Title: GLYMA_12G064000 (Uncharacterized protein), Glycine max [I1LQR4]

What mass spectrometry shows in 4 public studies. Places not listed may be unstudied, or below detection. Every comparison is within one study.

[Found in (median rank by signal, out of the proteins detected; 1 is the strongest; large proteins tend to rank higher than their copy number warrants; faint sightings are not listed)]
• radicle | rank 100 of 3100 (1 study)
• root | rank 140 of 5500 (1 study)
• leaf | rank 1100 of 4000 (2 studies, 540 to 1600)